**Bos taurus TNNT1 Troponin T, slow skeletal muscle [Q8MKH6]**

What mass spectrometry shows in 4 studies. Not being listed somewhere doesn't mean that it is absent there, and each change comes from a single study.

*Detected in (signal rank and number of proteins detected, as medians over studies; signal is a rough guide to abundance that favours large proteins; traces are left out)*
longissimus thoracis muscle  rank 45 of 600 (1 study)
skeletal muscle  rank 62 of 580 (2 studies, 59 to 65)
myoblasts  rank 1500 of 4800 (1 study)

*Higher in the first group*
primary bovine myoblast lines derived from skeletal muscle and expanded in culture; conventional differentiation medium vs undifferentiated myoblasts in myoblast medium: 1.7× (n=2)